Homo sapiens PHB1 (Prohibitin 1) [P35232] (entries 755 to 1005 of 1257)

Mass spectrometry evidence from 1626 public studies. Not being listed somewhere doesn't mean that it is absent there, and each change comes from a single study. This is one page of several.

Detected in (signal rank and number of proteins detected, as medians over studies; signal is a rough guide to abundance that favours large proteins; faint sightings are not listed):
* T47D cells  #530 of 4300 (8 studies, middle half 450 to 640)
* embryo  #280 of 1200 (1 study)
* SK-BR-3 cells  #610 of 5600 (3 studies, 340 to 1100)
* chorionic villi  #280 of 1100 (2 studies, 220 to 330)
* K029A cells  #670 of 6600 (1 study)
* myospheres  #410 of 2500 (1 study)
* aortic valve  #520 of 3800 (1 study)
* type 2 skeletal muscle fibers  #360 of 1900 (1 study)
* peripheral nerve  #180 of 450 (1 study)
* articular chondrocytes  #710 of 7200 (1 study)
* blood platelets  #370 of 1900 (3 studies, 360 to 380)
* myoblasts (Homo sapiens with Zika virus)  #480 of 3300 (1 study)
* visceral adipose tissue  #400 of 2300 (3 studies, 370 to 600)
* MDA-MB-231-LM2 cells  #630 of 5600 (1 study)
* thymus  #470 of 3100 (1 study)
* LN-229 cells  #380 of 2000 (2 studies, 88 to 660)
* SiHa cells  #320 of 1400 (1 study)
* fibroblasts (Homo sapiens with Human betaherpesvirus 5)  #720 of 6900 (1 study)
* cardiac fibroblasts  #490 of 3200 (2 studies, 290 to 700)
* NLF cells  #520 of 3600 (1 study)
* P12-ICHIKAWA cells  #500 of 3300 (1 study)
* GSC456 glioblastoma stem cells  #730 of 7000 (1 study)
* glomerulus  #360 of 1600 (4 studies, 310 to 370)
* left atrial appendage  #410 of 2200 (1 study)
* Hs 578T cells  #660 of 5600 (2 studies, 380 to 950)
* fibroblastic foci  #400 of 2000 (2 studies, 370 to 420)
* internal thoracic artery endothelial cells  #480 of 3000 (1 study)
* pancreatic tumor stroma  #390 of 1900 (1 study)
* stratum corneum  #530 of 3500 (1 study)
* C-33 A cells  #330 of 1400 (1 study)
* thyroid  #400 of 1900 (3 studies, 170 to 460)
* cultured breast cell line  #760 of 6900 (1 study)
* aortic smooth muscle cells  #670 of 5300 (1 study)
* vestibular schwannoma  #210 of 530 (1 study)
* dental pulp  #270 of 870 (1 study)
* TEX cells  #760 of 6800 (1 study)
* endothelial cells  #480 of 2700 (2 studies, 200 to 760)
* lung fibroblasts on scaffold  #180 of 390 (1 study)
* skull  #610 of 4200 (2 studies, 210 to 1000)
* OCI cells  #500 of 2900 (1 study)
* HaCaT cells (Homo sapiens with Human alphaherpesvirus 1)  #720 of 5800 (1 study)
* HFFF2 cells  #780 of 6700 (1 study)
* NCI-H1568 cells  #810 of 7200 (1 study)
* foreskin fibroblasts  #520 of 3000 (3 studies, 310 to 1900)
* ovary  #580 of 3600 (2 studies, 450 to 700)
* Patu-T cells  #510 of 2800 (1 study)
* cytotrophoblast progenitor cells  #520 of 2900 (1 study)
* mature scar  #370 of 1400 (1 study)
* renal proximal tubular epithelial cells  #850 of 7500 (1 study)
* olfactory bulb  #540 of 3000 (2 studies, 280 to 800)
* iPSC-derived cortical neurons  #730 of 5500 (2 studies, 410 to 1100)
* decidua  #430 of 1900 (1 study)
* endometrium  #620 of 4000 (1 study)
* renal proximal tubular epithelial cells (Homo sapiens with BK polyomavirus)  #870 of 7500 (1 study)
* cerebellar cortex  #340 of 1100 (2 studies, 210 to 480)
* cerebral arteries  #210 of 430 (1 study)
* olfactory mucosa  #600 of 3300 (1 study)
* lymph node  #470 of 2000 (1 study)
* colorectal cancer organoids  #710 of 4600 (4 studies, 30 to 900)
* THP-1 macrophages  #660 of 4000 (10 studies, middle half 490 to 830)
* skin  #440 of 1800 (17 studies, middle half 230 to 590)
* umbilical artery  #240 of 500 (1 study)
* metastatic pancreatic ductal adenocarcinoma tumor  #890 of 7000 (1 study)
* meibomian gland carcinoma cells  #670 of 3800 (1 study)
* HCCLM3 cells  #830 of 5800 (1 study)
* meninges  #580 of 2800 (2 studies, 460 to 710)
* outer foreskin  #270 of 600 (1 study)
* endometrial organoids  #360 of 1100 (1 study)
* RC-K8 cells  #1000 of 7800 (1 study)
* coronary artery  #340 of 880 (1 study)
* sonicate fluid  #600 of 2700 (1 study)
* mature monocyte-derived dendritic cells (Homo sapiens with human herpesvirus 2)  #710 of 3800 (1 study)
* arterial media  #300 of 670 (1 study)
* HFFF-TERT fibroblasts (Homo sapiens with Human betaherpesvirus 5)  #970 of 7000 (2 studies, 680 to 1300)
* SQ20B cells  #660 of 3200 (1 study)
* urothelial cells (Homo sapiens with BK polyomavirus)  #1000 of 7500 (1 study)
* peritoneum  #210 of 320 (1 study)
* intestine  #570 of 2400 (2 studies, 44 to 1100)
* epiretinal membrane  #400 of 1200 (1 study)
* cervical squamous cell carcinoma cells  #940 of 6300 (1 study)
* MRC-5 cells  #710 of 3500 (3 studies, 520 to 1100)
* HMEC-1 cells  #690 of 3300 (1 study)
* inner foreskin  #290 of 580 (1 study)
* anus  #610 of 2600 (1 study)
* KBM-7 cells  #1100 of 7500 (1 study)
* mammary gland  #380 of 950 (1 study)
* urothelial cells  #1100 of 7500 (1 study)
* hair shaft  #260 of 440 (2 studies, 220 to 290)
* myoblasts  #650 of 2700 (2 studies, 500 to 790)
* blood  #740 of 3400 (1 study)
* appendix  #590 of 2000 (1 study)
* embryoid bodies  #1100 of 7200 (1 study)
* SCC61 cells  #770 of 3300 (1 study)
* dorsolateral prefrontal cortex  #720 of 2800 (1 study)
* blood neutrophils  #850 of 3800 (9 studies, middle half 730 to 930)
* red blood cells  #320 of 550 (1 study)
* monocyte-derived mature dendritic cells (Homo sapiens with Human alphaherpesvirus 2)  #870 of 3900 (1 study)
* SNU-423 cells  #1100 of 6600 (1 study)
* fibroblasts (Homo sapiens with Murine respirovirus)  #1200 of 7300 (1 study)
* spleen  #800 of 3200 (1 study)
* monocyte-derived mature dendritic cells  #880 of 3900 (1 study)
* NCI-H929 cells  #1300 of 8500 (1 study)
* choroid plexus organoids  #1100 of 6300 (1 study)
* NCH82 cells  #720 of 2600 (1 study)
* seminal vesicle  #610 of 1800 (1 study)
* OCI-Ly1 cells  #1300 of 7900 (1 study)
* skull bone marrow  #940 of 4300 (1 study)
* bronchoalveolar lavage fluid  #810 of 3200 (2 studies, 350 to 1300)
* 3D intestinal model  #470 of 1100 (1 study)
* infrarenal aorta  #700 of 2300 (1 study)
* MRC-5 cells (Homo sapiens with Simian adenovirus Y25 with Severe acute respiratory syndrome coronavirus 2)  #1200 of 5900 (1 study)
* femoral artery  #910 of 3600 (1 study)
* intermediate monocytes  #970 of 4100 (1 study)
* 3D intestinal model (Homo sapiens with Entamoeba histolytica)  #540 of 1200 (1 study)
* amnion  #710 of 2100 (1 study)
* sputum  #740 of 2200 (2 studies, 680 to 790)
* neutrophils  #860 of 2900 (5 studies, 600 to 1400)
* mature monocyte-derived dendritic cells (Homo sapiens with human herpesvirus 1)  #990 of 3800 (1 study)
* gingival crevicular fluid (Homo sapiens with microbial community)  #800 of 2500 (1 study)
* ocular surface  #660 of 1600 (1 study)
* MCF7-TR cells  #600 of 1300 (1 study)
* monocyte-derived mature dendritic cells (Homo sapiens with Human alphaherpesvirus 1)  #1000 of 3900 (1 study)
* JJN-3 cells  #1600 of 8400 (1 study)
* saliva (microbial community with Homo sapiens)  #610 of 1200 (2 studies, 430 to 790)
* placenta  #720 of 1600 (3 studies, 180 to 1400)
* medulla oblongata  #970 of 2900 (1 study)
* thrombus  #760 of 1800 (2 studies, 750 to 760)
* lymphoma cell lines  #1800 of 9100 (1 study)
* pleura  #1400 of 5500 (1 study)
* mature monocyte-derived dendritic cells  #1200 of 3800 (1 study)
* bile  #880 of 2000 (2 studies, 520 to 1200)
* mural thrombus  #850 of 1700 (1 study)
* pancreatic cancer cell lines  #1200 of 3500 (1 study)
* CHP-212 cells  #960 of 1900 (1 study)
* saliva  #800 of 1200 (1 study)
* B-ALL cells  #990 of 1800 (1 study)
* urine  #1200 of 2300 (1 study)
* tear fluid  #1500 of 3200 (2 studies, 860 to 2100)
* surgical drain fluid  #1200 of 1700 (1 study)
* uterine fluid  #1700 of 2400 (1 study)

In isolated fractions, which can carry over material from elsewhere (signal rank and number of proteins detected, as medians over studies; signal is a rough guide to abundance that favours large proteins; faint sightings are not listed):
* SK-N-AS cells, plasma membrane  #6 of 4400 (1 study)
* IMR-5 cells, plasma membrane  #9 of 4500 (1 study)
* Kelly cells, plasma membrane  #8 of 3400 (1 study)
* HEK293T cells, mitochondria  #8 of 2800 (3 studies, 8 to 12)
* induced pluripotent stem cells, mitochondria-enriched membranes  #9 of 3300 (1 study)
* SHEP21N cells, membranes  #11 of 3200 (1 study)
* SK-N-BE(2)-C cells, plasma membrane  #14 of 4900 (1 study)
* HAP1 cells, mitochondria  #11 of 2700 (1 study)
* K562 cells, SMA-resistant membranes  #6 of 710 (1 study)
* HEK293 cells, polysome fractions 9-10  #13 of 2900 (1 study)
* PNT2 cells, membranes  #14 of 3000 (1 study)
* HCT116 cells, mitochondria  #11 of 1900 (2 studies, 3 to 19)
* HEK293 cells, mitochondria  #14 of 2900 (7 studies, 8 to 21)
* lung adenocarcinoma cell lines, membranes  #13 of 2200 (1 study)
* K562 cells, mitochondria insoluble fraction  #15 of 2700 (1 study)
* HEK293F cells, microsomes  #18 of 3500 (1 study)
* Caco-2 cells, membranes  #16 of 2600 (1 study)
* U2OS cells, mitochondria-enriched membranes  #24 of 3900 (1 study)
* HL-60 cells, SMA-resistant membranes  #15 of 1400 (1 study)
* NCI-H358 tumoroids, extracellular matrix extract  #22 of 2500 (1 study)
* umbilical vein endothelial cells, mitochondria  #24 of 2900 (1 study)
* SH-SY5Y cells, extracellular neuromelanin-like granules  #20 of 1900 (1 study)
* NLF cells, plasma membrane  #32 of 4300 (1 study)
* melanoma cells, 40S ribosomal subunits  #11 of 460 (1 study)
* MDA-MB-231 cells, membranes  #34 of 4300 (1 study)
* SH-SY5Y cells, plasma membrane  #36 of 4600 (1 study)
* KG-1a cells, SMA-resistant membranes  #29 of 2700 (1 study)
* IMR-90 cells, insoluble fraction  #51 of 7300 (1 study)
* neuroblastoma xenograft, plasma membrane  #44 of 4300 (1 study)
* SH-SY5Y cells, mitochondria  #38 of 3000 (1 study)
* NCCIT cells, membranes  #41 of 3400 (1 study)
* NALM-6 cells, SMA-resistant membranes  #17 of 580 (1 study)
* activated naive B cells, membranes  #12 of 290 (1 study)
* glioblastoma cells, mitochondria-associated membranes  #62 of 7500 (1 study)
* MDA-MB-231 cells, mitochondria  #33 of 2100 (1 study)
* AMO-1 cells, cell surface  #39 of 2600 (3 studies, 38 to 77)
* HepG2 cells, mitochondria  #34 of 1700 (1 study)
* MCF7 cells, membrane and organelle fraction  #37 of 1800 (1 study)
* HEK293 cells, soluble fraction  #58 of 4300 (1 study)
* HEK293 cells, polysome fractions 11-20  #44 of 2300 (1 study)
* LAPC-4 cells, extracellular vesicles  #70 of 5600 (1 study)
* RPMI 8226 cells, cell surface  #52 of 2900 (2 studies, 46 to 59)
* BV-173 cells, cell surface  #49 of 2500 (1 study)
* trophectoderm stem cells, nanovesicles  #48 of 2100 (1 study)
* iPSC-derived cardiac fibroblast matrix, decellularized extracellular matrix  #82 of 5700 (1 study)
* engineered vascular tissue, soluble extract  #98 of 8100 (1 study)
* HEK293 cells, exported nanoparticle-condensate complexes  #55 of 2500 (1 study)
* MCF-12F cells, mitochondria  #50 of 2100 (1 study)
* dermal fibroblasts, extracellular matrix  #42 of 1400 (1 study)
* U2OS cells, mitochondrial membranes  #69 of 3600 (1 study)
* NGP cells, plasma membrane  #85 of 5500 (1 study)
* endothelial cells, insoluble aggregate fraction  #11 of 90 (1 study)
* K562 cells, mitochondria  #65 of 3100 (1 study)
* K562 cells, mitochondria soluble fraction  #62 of 2200 (1 study)
* liver, low-speed pellet  #81 of 3600 (1 study)
* Jurkat cells, nucleus  #59 of 1900 (1 study)
* HCT116 cells, membranes  #84 of 3800 (1 study)
* rhabdomyosarcoma cells, membranes  #95 of 4500 (1 study)
* liver, microsomes  #91 of 3800 (1 study)
* MIA PaCa-2 cells, membranes  #71 of 2300 (1 study)
* NCI-H358 cells in decellularized lung scaffold, extracellular matrix extract (Homo sapiens with Rattus norvegicus)  #83 of 3000 (1 study)
* 16HBE14o- cells, microvesicles  #95 of 3800 (1 study)
* U2OS cells, microtubule-enriched residue  #84 of 2800 (1 study)
* NB-EBC1 cells, plasma membrane  #110 of 5000 (1 study)
* kidney organoids, cellular fraction  #100 of 4100 (1 study)
* MDA-MB-231 cells, nucleus  #110 of 4600 (1 study)
* Jurkat cells, SMA-resistant membranes  #65 of 1500 (1 study)
* fetal cortex cerebroids, soluble ECM fraction  #90 of 2800 (1 study)
* iPSC-derived motor neurons, synaptosomes  #99 of 3300 (1 study)
* HEK293T cells, mitoribosomes  #43 of 580 (1 study)
* substantia nigra, synaptosomes  #60 of 1100 (1 study)
* SUP-B15 cells, cell surface  #90 of 2300 (1 study)
* MM.1S cells, cell surface  #100 of 2900 (1 study)
* adipocytes, mitochondria  #85 of 2000 (1 study)
* C-33 A cells, cytoplasm  #91 of 2300 (1 study)
* HCT116 cells, nucleus  #110 of 3100 (4 studies, 26 to 360)
* RS4;11 cells, cell surface  #100 of 2600 (1 study)
* TOM-1 cells, cell surface  #100 of 2300 (1 study)
* DOK cells, migrasomes  #100 of 2300 (1 study)
* PC-3 cells, membranes  #150 of 4600 (1 study)
* HEK293T cells, FUS droplets  #110 of 2400 (1 study)
* L363 cells, cell surface  #120 of 3000 (1 study)
* skin, amyloid fibril extract  #96 of 1900 (1 study)
* breast, extracellular matrix  #52 of 540 (1 study)
* engineered vascular tissue, ECM-enriched extract (guanidine)  #200 of 7800 (1 study)
* myeloma plasma cells, cell surface  #100 of 2000 (1 study)
* cerebral cortex, microvessels  #190 of 6100 (1 study)
* HEK293T cells, lysosomes  #130 of 2700 (1 study)
* SK-BR-3 cells, membranes  #120 of 2500 (1 study)
* P493-6 cells, membranes  #130 of 2700 (1 study)
* BLaER1 cells, chromatin  #180 of 4800 (1 study)
* kidney organoids, extracellular matrix  #150 of 3500 (1 study)
* BEAS-2B cells, cytoplasm  #160 of 3800 (1 study)
* brain, extracellular matrix  #91 of 1200 (1 study)
* SU-DHL-5 cells, chromatin  #150 of 3400 (1 study)
* angular gyrus, Sarkosyl-soluble fraction  #170 of 4000 (1 study)
* NBL-S cells, plasma membrane  #180 of 4800 (1 study)
* BEL-1 cells, cell surface  #130 of 2300 (1 study)
* K562 cells, lysosomes  #170 of 3700 (1 study)
* IMR-90 cells, soluble fraction  #240 of 7100 (1 study)
* U2OS cells, mitochondria  #130 of 2100 (1 study)
* MCF7 cells, nucleus  #91 of 980 (1 study)
* pancreatic cancer cell lines, nucleus  #160 of 2800 (1 study)
* K562 cells, NP-40-soluble fraction  #220 of 5400 (1 study)
* U2OS cells, chromatin  #180 of 3600 (2 studies, 150 to 220)
* EBV B lymphoblastoid cells, cell surface  #160 of 2700 (1 study)
* SEM cells, cell surface  #160 of 2400 (1 study)
* Huh7 cells, polysomes  #100 of 990 (1 study)
* ARH-77 cells, cell surface  #160 of 2500 (1 study)
* KE-37 cells, centrosomes  #180 of 3000 (1 study)
* fibroblasts, organelles  #280 of 6700 (1 study)